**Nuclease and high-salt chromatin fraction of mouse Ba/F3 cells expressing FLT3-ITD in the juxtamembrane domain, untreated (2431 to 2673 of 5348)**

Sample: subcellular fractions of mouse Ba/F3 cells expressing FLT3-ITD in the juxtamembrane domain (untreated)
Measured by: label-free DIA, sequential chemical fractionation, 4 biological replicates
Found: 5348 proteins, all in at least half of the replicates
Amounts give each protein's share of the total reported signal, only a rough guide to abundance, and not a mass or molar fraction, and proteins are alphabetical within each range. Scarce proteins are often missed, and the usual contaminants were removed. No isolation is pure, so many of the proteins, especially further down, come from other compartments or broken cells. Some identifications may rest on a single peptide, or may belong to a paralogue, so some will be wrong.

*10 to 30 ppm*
gene	name	annotated in
Abhd10	Palmitoyl-protein thioesterase ABHD10, mitochondrial	mitochondrion
Acadl	Long-chain specific acyl-CoA dehydrogenase, mitochondrial	mitochondrion
Acap1	Arf-GAP with coiled-coil, ANK repeat and PH domain-containing protein 1	recycling endosome membrane
Actr6	Actin-related protein 6	cytoplasm and cytoskeleton
Ahdc1	Transcription factor Gibbin	nucleus and chromosome
Aim2	Interferon-inducible protein AIM2	cytoplasm and inflammasome
Anapc1	Anaphase-promoting complex subunit 1	
Anapc2	Anaphase-promoting complex subunit 2	
Anapc4	Anaphase-promoting complex subunit 4	nucleus
Ankfy1	Rabankyrin-5	cytoplasm and endosome membrane
Ap1g1	AP-1 complex subunit gamma-1	Golgi and cytoplasmic vesicle
Ap2s1	AP-2 complex subunit sigma	cell membrane and membrane
Aplf	Aprataxin and PNK-like factor	nucleus and chromosome
Apmap	Adipocyte plasma membrane-associated protein	membrane
Arhgef2	Rho guanine nucleotide exchange factor 2	cytoplasm and cytoskeleton
Asah1	Acid ceramidase	lysosome and secreted
Atp6v0d1	V-type proton ATPase subunit d 1	membrane and lysosome
Atp6v1e1	V-type proton ATPase subunit E 1	apical cell membrane and cytoplasmic vesicle
Atp6v1f	V-type proton ATPase subunit F	cytoplasmic vesicle and secretory vesicle
B4galt1	Beta-1,4-galactosyltransferase 1	Golgi and cell membrane
Bccip	BRCA2 and CDKN1A-interacting protein	nucleus and cytoplasm
Bcorl1	BCL-6 corepressor-like protein 1	nucleus
Bmp2k	BMP-2-inducible protein kinase	nucleus
Bod1l	Biorientation of chromosomes in cell division protein 1-like 1	chromosome
Brca1	Breast cancer type 1 susceptibility protein homolog	nucleus and chromosome
Brip1	Fanconi anemia group J protein homolog	nucleus and cytoplasm
C1galt1c1	C1GALT1-specific chaperone 1	membrane
Cant1	Soluble calcium-activated nucleotidase 1	endoplasmic reticulum and Golgi
Ccdc71	Coiled-coil domain-containing protein 71	
Ccnh	Cyclin-H	nucleus
Cdc27	Cell division cycle protein 27 homolog	nucleus and cytoplasm
Cdipt	CDP-diacylglycerol--inositol 3-phosphatidyltransferase	endoplasmic reticulum and cell membrane
Cdk13	Cyclin-dependent kinase 13	nucleus
Cenpc	Centromere protein C	nucleus and chromosome
Cers5	Ceramide synthase 5	endoplasmic reticulum
Clasp1	CLIP-associating protein 1	cytoplasm and cytoskeleton
Clasrp	CLK4-associating serine/arginine rich protein	nucleus and nucleoplasm
Cln6		
Cmtr1	Cap-specific mRNA (nucleoside-2'-O-)-methyltransferase 1	nucleus
Cnot7	CCR4-NOT transcription complex subunit 7	nucleus and cytoplasm
Cnot9	CCR4-NOT transcription complex subunit 9	nucleus and cytoplasm
Cox20	Cytochrome c oxidase assembly protein COX20, mitochondrial	mitochondrion
Cox6b1	Cytochrome c oxidase subunit 6B1	mitochondrion
Cul3	Cullin-3	nucleus and Golgi
Cyfip1	Cytoplasmic FMR1-interacting protein 1	cytoplasm and perinuclear region
Daxx	Death domain-associated protein 6	cytoplasm and nucleus
Dcaf7	DDB1- and CUL4-associated factor 7	cytoplasm and nucleus
Deaf1	Deformed epidermal autoregulatory factor 1 homolog	nucleus and cytoplasm
Denr	Density-regulated protein	cytoplasm
Dhx35		
Dnajb1	DnaJ homolog subfamily B member 1	cytoplasm and nucleus
Dok2	Docking protein 2	
Dot1l		
Dpy19l1	Protein C-mannosyl-transferase DPY19L1	endoplasmic reticulum
Ecpas	Proteasome adapter and scaffold protein ECM29	endoplasmic reticulum and endosome
Eif2ak2	Interferon-induced, double-stranded RNA-activated protein kinase	cytoplasm and nucleus
Eif2d	Eukaryotic translation initiation factor 2D	cytoplasm
Enkd1	Enkurin domain-containing protein 1	cytoplasm and cytoskeleton
Fabp5	Fatty acid-binding protein 5	cytoplasm and nucleus
Fam133b	Protein FAM133B	
Fam32a	Protein FAM32A	nucleus
Fcer1g	High affinity immunoglobulin epsilon receptor subunit gamma	cell membrane
Fcf1	rRNA-processing protein FCF1 homolog	nucleus and nucleolus
Fkbp4	Peptidyl-prolyl cis-trans isomerase FKBP4	cytoplasm and cytosol
Fkbp5	Peptidyl-prolyl cis-trans isomerase FKBP5	cytoplasm and nucleus
Fmnl1	Formin-like protein 1	cytoplasm and cell membrane
Foxk2	Forkhead box protein K2	nucleus and cytoplasm
Foxred1	FAD-dependent oxidoreductase domain-containing protein 1	mitochondrion
Gadd45gip1	Large ribosomal subunit protein mL64	mitochondrion and nucleus
Gars		
Ggcx	Vitamin K-dependent gamma-carboxylase	endoplasmic reticulum
Golt1b	Vesicle transport protein GOT1B	Golgi
Gorasp2	Golgi reassembly-stacking protein 2	Golgi and endoplasmic reticulum
Gpatch11	G patch domain-containing protein 11	chromosome and centromere
Grpel2	GrpE protein homolog 2, mitochondrial	mitochondrion
Gtf2e1	General transcription factor IIE subunit 1	nucleus
Gtf2f1	General transcription factor IIF subunit 1	nucleus
Gtf2h3	General transcription factor IIH subunit 3	nucleus
Gtpbp6	Putative GTP-binding protein 6	
Gzmc	Granzyme C	cytolytic granule
Haspin	Serine/threonine-protein kinase haspin	nucleus and chromosome
Hax1	HCLS1-associated protein X-1	mitochondrion and endoplasmic reticulum
Hk3	Hexokinase-3	
Hmgxb4		
Hprt1	Hypoxanthine-guanine phosphoribosyltransferase	cytoplasm
Hsdl1	Inactive hydroxysteroid dehydrogenase-like protein 1	mitochondrion
Hspa14	Heat shock 70 kDa protein 14	cytoplasm and cytosol
Huwe1	E3 ubiquitin-protein ligase HUWE1	cytoplasm and nucleus
Inpp5d	Phosphatidylinositol 3,4,5-trisphosphate 5-phosphatase 1	cytoplasm and cell membrane
Ipo5	Importin-5	cytoplasm and nucleus
Ipo7	Importin-7	cytoplasm and nucleus
Jup	Junction plakoglobin	cell junction and adherens junction
Kalrn	Kalirin	cytoplasm and cytoskeleton
Kansl1	KAT8 regulatory NSL complex subunit 1	nucleus and chromosome
Kat8	Histone acetyltransferase KAT8	nucleus and chromosome
Kctd9	BTB/POZ domain-containing protein KCTD9	
Kifc1	Kinesin-like protein KIFC1	nucleus and cytoplasm
Kmt2b	Histone-lysine N-methyltransferase 2B	nucleus
Kmt2c	Histone-lysine N-methyltransferase 2C	nucleus
Kmt5b	Histone-lysine N-methyltransferase KMT5B	nucleus and chromosome
Lars2	Probable leucine--tRNA ligase, mitochondrial	mitochondrion
Letmd1	LETM1 domain-containing protein 1	mitochondrion and nucleus
Lgals3bp	Galectin-3-binding protein	secreted and extracellular space
Lima1	LIM domain and actin-binding protein 1	cytoplasm and cell junction
Lmf2	Lipase maturation factor 2	endoplasmic reticulum
Lrrc57	Leucine-rich repeat-containing protein 57	membrane
Lss	Lanosterol synthase	endoplasmic reticulum
Macf1		
Malsu1	Mitochondrial assembly of ribosomal large subunit protein 1	mitochondrion
Map4	Microtubule-associated protein 4	cytoplasm and cytoskeleton
Mar-05		
Mbnl3	Muscleblind-like protein 3	nucleus and cytoplasm
Med11	Mediator of RNA polymerase II transcription subunit 11	nucleus
Med13	Mediator of RNA polymerase II transcription subunit 13	nucleus
Med17	Mediator of RNA polymerase II transcription subunit 17	nucleus
Med8	Mediator of RNA polymerase II transcription subunit 8	nucleus
Mis18a	Protein Mis18-alpha	nucleus and chromosome
Mpnd	MPN domain-containing protein	
Mrm1	rRNA methyltransferase 1, mitochondrial	mitochondrion
Mrpl27	Large ribosomal subunit protein bL27m	mitochondrion
Mrpl3	Large ribosomal subunit protein uL3m	mitochondrion
Mrps18b	Small ribosomal subunit protein mS40	mitochondrion
Mrps24	Small ribosomal subunit protein uS3m	mitochondrion
Msh3	DNA mismatch repair protein Msh3	
Mtco1	Cytochrome c oxidase subunit 1	mitochondrion
Mtnd4	NADH-ubiquinone oxidoreductase chain 4	mitochondrion
Mybl2	Myb-related protein B	nucleus
Napg	Gamma-soluble NSF attachment protein	membrane and Golgi
Ndufa3	NADH dehydrogenase [ubiquinone] 1 alpha subcomplex subunit 3	mitochondrion
Ndufaf4	NADH dehydrogenase [ubiquinone] 1 alpha subcomplex assembly factor 4	mitochondrion and membrane
Npat	Protein NPAT	nucleus
Nr2c1	Nuclear receptor subfamily 2 group C member 1	nucleus and pml body
Ntmt1	N-terminal Xaa-Pro-Lys N-methyltransferase 1	nucleus
Nudt16	U8 snoRNA-decapping enzyme	nucleus and nucleolus
Nufip2	FMR1-interacting protein NUFIP2	nucleus and cytoplasm
Oard1	ADP-ribose glycohydrolase OARD1	nucleus and nucleoplasm
Orc6	Origin recognition complex subunit 6	nucleus
Os9	Protein OS-9	endoplasmic reticulum
Otud4	OTU domain-containing protein 4	cytoplasm and nucleus
Parvg	Gamma-parvin	cell junction and focal adhesion
Pcgf2	Polycomb group RING finger protein 2	nucleus
Pck2	Phosphoenolpyruvate carboxykinase [GTP], mitochondrial	mitochondrion
Pex11b	Peroxisomal membrane protein 11B	peroxisome
Pfkl	ATP-dependent 6-phosphofructokinase, liver type	cytoplasm
Pgghg	Protein-glucosylgalactosylhydroxylysine glucosidase	
Pigb	GPI alpha-1,2-mannosyltransferase 3	endoplasmic reticulum
Pnisr	Arginine/serine-rich protein PNISR	nucleus
Pold2	DNA polymerase delta subunit 2	nucleus
Pom121	Nuclear envelope pore membrane protein POM 121	nucleus and nuclear pore complex
Pop7	Ribonuclease P protein subunit p20	nucleus and nucleolus
Ppa2	Inorganic pyrophosphatase 2, mitochondrial	mitochondrion
Pphln1	Periphilin-1	nucleus and cytoplasm
Ppp1r12a	Protein phosphatase 1 regulatory subunit 12A	cytoplasm and cytoskeleton
Prkdc	DNA-dependent protein kinase catalytic subunit	nucleus and nucleolus
Prpsap2	Phosphoribosyl pyrophosphate synthase-associated protein 2	
Psma5	Proteasome subunit alpha type-5	cytoplasm and nucleus
Psmb7	Proteasome subunit beta type-7	cytoplasm and nucleus
Psmc6	26S proteasome regulatory subunit 10B	cytoplasm and nucleus
Psmd13	26S proteasome non-ATPase regulatory subunit 13	
Psmd6	26S proteasome non-ATPase regulatory subunit 6	
Ptpn2	Tyrosine-protein phosphatase non-receptor type 2	endoplasmic reticulum and nucleus
Ptpn4	Tyrosine-protein phosphatase non-receptor type 4	cell membrane and cytoplasm
Pycr1	Pyrroline-5-carboxylate reductase 1, mitochondrial	mitochondrion
Rab27a	Ras-related protein Rab-27A	membrane and melanosome
Rab2a	Ras-related protein Rab-2A	endoplasmic reticulum and melanosome
Rab5if	GEL complex subunit OPTI	endoplasmic reticulum and mitochondrion
Rars		
Rasa3	Ras GTPase-activating protein 3	
Rbm33	RNA-binding protein 33	nucleus and cytoplasm
Rbms1	RNA-binding motif, single-stranded-interacting protein 1	nucleus
Reep5	Receptor expression-enhancing protein 5	endoplasmic reticulum and sarcoplasmic reticulum membrane
Rfx5	DNA-binding protein Rfx5	nucleus
Rlf		
Rlim	E3 ubiquitin-protein ligase RLIM	nucleus
Rnf130	E3 ubiquitin-protein ligase RNF130	membrane and cytoplasm
Rnmt	mRNA cap guanine-N(7) methyltransferase	nucleus
Rpl37	Large ribosomal subunit protein eL37	cytoplasm
Rps7	Small ribosomal subunit protein eS7	cytoplasm and cytoskeleton
Rpusd4	Pseudouridylate synthase RPUSD4, mitochondrial	mitochondrion and nucleus
Runx2	Runt-related transcription factor 2	nucleus and cytoplasm
Sars2	Serine--tRNA ligase, mitochondrial	mitochondrion
Scmh1	Polycomb protein SCMH1	nucleus
Sec24a	Protein transport protein Sec24A	cytoplasmic vesicle and copii-coated vesicle membrane
Sec24b		
Selenot	Thioredoxin reductase-like selenoprotein T	endoplasmic reticulum
Sgf29	SAGA-associated factor 29	nucleus
Sgo2		
Sin3b	Paired amphipathic helix protein Sin3b	nucleus
Slbp	Histone RNA hairpin-binding protein	cytoplasm and nucleus
Slc22a3	Solute carrier family 22 member 3	cell membrane and apical cell membrane
Slc25a10	Mitochondrial dicarboxylate carrier	mitochondrion
Slc35a2	UDP-galactose translocator	Golgi
Slc35b1	Solute carrier family 35 member B1	endoplasmic reticulum
Slc7a1	High affinity cationic amino acid transporter 1	cell membrane
Slirp	SRA stem-loop-interacting RNA-binding protein, mitochondrial	mitochondrion and nucleus
Smdt1	Essential MCU regulator, mitochondrial	mitochondrion
Sp1	Transcription factor Sp1	nucleus and cytoplasm
Sp140		
Spats2	Spermatogenesis-associated serine-rich protein 2	cytoplasm
Srp54	Signal recognition particle subunit SRP54	nucleus and cytoplasm
St3gal4	CMP-N-acetylneuraminate-beta-galactosamide-alpha-2,3-sialyltransferase 4	Golgi
Sucla2	Succinate--CoA ligase [ADP-forming] subunit beta, mitochondrial	mitochondrion
Tada3	Transcriptional adapter 3	nucleus
Taf1	Transcription initiation factor TFIID subunit 1	nucleus
Taf10	Transcription initiation factor TFIID subunit 10	nucleus
Taf12	Transcription initiation factor TFIID subunit 12	nucleus
Taf6l	TAF6-like RNA polymerase II p300/CBP-associated factor-associated factor 65 kDa subunit 6L	nucleus
Taok3	Serine/threonine-protein kinase TAO3	cytoplasm and cell membrane
Tbp	TATA-box-binding protein	nucleus
Tbrg1	Transforming growth factor beta regulator 1	nucleus
Tbxas1	Thromboxane-A synthase	endoplasmic reticulum
Tfb2m	Dimethyladenosine transferase 2, mitochondrial	mitochondrion
Thap11	THAP domain-containing protein 11	nucleus and cytoplasm
Tia1	Cytotoxic granule associated RNA binding protein TIA1	nucleus and cytoplasm
Timmdc1	Complex I assembly factor TIMMDC1, mitochondrial	mitochondrion
Topbp1	DNA topoisomerase 2-binding protein 1	nucleus and chromosome
Trim27	Zinc finger protein RFP	nucleus and cytoplasm
Trim56	E3 ubiquitin-protein ligase TRIM56	cytoplasm
Trpv4	Transient receptor potential cation channel subfamily V member 4	cell membrane and apical cell membrane
Txndc15	Thioredoxin domain-containing protein 15	cell projection and cilium membrane
Txnip	Thioredoxin-interacting protein	cytoplasm
Ubap2	Ubiquitin-associated protein 2	nucleus and chromosome
Ube2g2	Ubiquitin-conjugating enzyme E2 G2	endoplasmic reticulum and lipid droplet
Ubn1	Ubinuclein-1	nucleus and nucleoplasm
Uggt1	UDP-glucose:glycoprotein glucosyltransferase 1	endoplasmic reticulum
Uso1	General vesicular transport factor p115	cytoplasm and cytosol
Usp48	Ubiquitin carboxyl-terminal hydrolase 48	cytoplasm and nucleus
Uspl1	SUMO-specific isopeptidase USPL1	nucleus and cajal body
Vamp4	Vesicle-associated membrane protein 4	Golgi
Vmp1	Vacuole membrane protein 1	endoplasmic reticulum and cell membrane
Vta1	Vacuolar protein sorting-associated protein VTA1 homolog	cytoplasm and endosome membrane
Vwa5a	von Willebrand factor A domain-containing protein 5A	
Wdr48	WD repeat-containing protein 48	nucleus and cytoplasm
Wdr55	WD repeat-containing protein 55	nucleus and nucleolus
Ywhah	14-3-3 protein eta	cytoplasm
Zbtb7a	Zinc finger and BTB domain-containing protein 7A	nucleus
Zdhhc6	Palmitoyltransferase ZDHHC6	endoplasmic reticulum
Zmym2	Zinc finger MYM-type protein 2	nucleus
Zmym3	Zinc finger MYM-type protein 3	nucleus
Znf143	Zinc finger protein 143	nucleus
Znf281	Zinc finger protein 281	nucleus
Znf48	Zinc finger protein 48	nucleus
Znf622	Cytoplasmic 60S subunit biogenesis factor ZNF622	cytoplasm and nucleus